## High-fat versus control diet: lipid changes in mouse dorsal root ganglia at 24 weeks

Male C57BL/6 mice were kept on a 60% fat diet or a 10% fat control diet from 5 weeks of age until 24 weeks, when their dorsal root ganglia were collected. This long high-fat exposure models obesity-associated peripheral neuropathy. Lipids were profiled by reversed-phase LC-MS in positive-ion mode.

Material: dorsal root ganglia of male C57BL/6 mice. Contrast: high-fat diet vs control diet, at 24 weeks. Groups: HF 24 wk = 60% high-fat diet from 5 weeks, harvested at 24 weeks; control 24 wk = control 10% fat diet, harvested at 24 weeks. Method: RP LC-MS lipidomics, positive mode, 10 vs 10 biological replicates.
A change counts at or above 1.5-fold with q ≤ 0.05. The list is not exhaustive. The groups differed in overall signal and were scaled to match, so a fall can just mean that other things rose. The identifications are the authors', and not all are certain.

Of 388 compounds compared, 79 were higher and 18 lower in “HF 24 wk” than in “control 24 wk”.

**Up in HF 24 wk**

| compound | factor | replicates agreeing |
| --- | --- | --- |
| TG 58:11 | 7.7× | 10/10 |
| DG 35:3 | 7.3× | 10/10 |
| TG 54:5 | 6.7× | 10/10 |
| TG 54:6 | 5.8× | 10/10 |
| TG 53:4 | 5.6× | 10/10 |
| TG 60:14 | 5.4× | 10/10 |
| TG 53:2 | 5.4× | 10/10 |
| TG 56:8 | 5.3× | 10/10 |
| TG 62:14 | 5× | 10/10 |
| TG 58:10 | 5× | 10/10 |
| TG 55:1 | 4.8× | 10/10 |
| TG 58:8 | 4.7× | 10/10 |
| TG 56:7 | 4.6× | 10/10 |
| TG 56:6 | 4.5× | 10/10 |
| TG 56:5 | 4.4× | 10/10 |
| TG 54:4 | 4.4× | 10/10 |
| TG 54:2 | 4.2× | 10/10 |
| TG 55:3 | 4.1× | 10/10 |
| TG 52:5 | 4.1× | 10/10 |
| TG 53:5 | 4× | 10/10 |
| TG 53:0 | 3.9× | 10/10 |
| TG 56:9 | 3.9× | 10/10 |
| TG 58:9 | 3.8× | 10/10 |
| TG 54:7 | 3.8× | 10/10 |
| TG 54:1 | 3.7× | 10/10 |
| TG 52:7 | 3.7× | 10/10 |
| TG 53:1 | 3.5× | 10/10 |
| TG 56:4 | 3.5× | 10/10 |
| TG 58:6 | 3.3× | 10/10 |
| DG 36:3 | 3.3× | 10/10 |
| TG 51:4 | 3.2× | 10/10 |
| TG 53:3 | 3.2× | 10/10 |
| TG 54:3 | 3.2× | 10/10 |
| TG 51:3 | 3.1× | 10/10 |
| TG 52:6 | 3× | 10/10 |
| LPC 18:3 | 3× | 10/10 |
| TG 56:3 | 3× | 10/10 |
| TG 52:4 | 2.9× | 10/10 |
| PC 42:3 | 2.9× | 10/10 |
| PC 42:9 | 2.9× | 9/10 |
| TG 55:2 | 2.8× | 10/10 |
| TG 54:8 | 2.8× | 10/10 |
| DG 36:4 | 2.8× | 10/10 |
| DG 38:6 | 2.6× | 10/10 |
| PC 37:4 or PE 40:4 | 2.6× | 10/10 |
| TG 58:4 | 2.6× | 10/10 |
| TG 58:7 | 2.6× | 10/10 |
| TG 58:5 | 2.6× | 10/10 |
| TG 51:1 | 2.5× | 10/10 |
| TG 52:0 | 2.5× | 10/10 |
| TG 52:1 | 2.4× | 10/10 |
| TG 60:11 | 2.4× | 10/10 |
| SM 39:0 | 2.3× | 10/10 |
| TG 52:3 | 2.3× | 10/10 |
| TG 51:2 | 2.3× | 10/10 |
| TG 56:2 | 2.2× | 10/10 |
| SM 31:1 | 2.2× | 10/10 |
| TG 50:5 | 2.2× | 10/10 |
| DG 35:2 | 2.2× | 9/10 |
| TG 60:12 | 2.2× | 10/10 |
| DG 36:5 | 2× | 10/10 |
| DG 40:8 | 2× | 9/10 |
| TG 51:5 | 2× | 10/10 |
| LPE 20:3 | 2× | 9/10 |
| TG 58:3 | 2× | 10/10 |
| PC 42:7 | 1.9× | 9/10 |
| TG 55:6 | 1.9× | 10/10 |
| TG 50:4 | 1.9× | 10/10 |
| TG 48:0 | 1.8× | 10/10 |
| DG 32:1 | 1.8× | 9/10 |
| DG 34:4 | 1.7× | 10/10 |
| DG 34:2 | 1.7× | 9/10 |
| TG 49:3 | 1.7× | 10/10 |
| SM 41:2 | 1.7× | 10/10 |
| TG 57:3 | 1.7× | 10/10 |
| DG 43:1 | 1.7× | 9/10 |
| LPE 22:0 | 1.6× | 9/10 |
| DG 36:2 | 1.6× | 10/10 |
| TG 50:3 | 1.5× | 10/10 |

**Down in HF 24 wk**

| compound | factor | replicates agreeing |
| --- | --- | --- |
| CE 22:5 | 2.3× | 9/10 |
| DG 44:1 | 2.2× | 10/10 |
| DG 30:1 | 2× | 9/10 |
| TG 40:1 | 2× | 10/10 |
| LPC 22:1 | 1.8× | 10/10 |
| TG 46:0 | 1.8× | 9/10 |
| PE P-38:1 | 1.8× | 10/10 |
| DG 38:3 | 1.8× | 10/10 |
| DG 37:1 | 1.8× | 10/10 |
| DG 32:2 | 1.8× | 10/10 |
| DG 34:1 | 1.7× | 9/10 |
| DG 38:1 | 1.7× | 10/10 |
| PE 34:2 | 1.7× | 10/10 |
| TG 46:1 | 1.7× | 10/10 |
| DG 41:1 | 1.7× | 9/10 |
| PS 36:2 | 1.7× | 8/10 |
| LPC 25:0 | 1.6× | 10/10 |
| PC 32:1 | 1.6× | 9/10 |

The rises are almost entirely triglycerides, led by polyunsaturated species such as TG 58:11 (7.7-fold) and TG 54:5 (6.7-fold), with DG 35:3 also up 7.3-fold. Several diacylglycerols and CE 22:5 are lower. Some of the triglyceride may come from fat or blood in the dissected ganglia.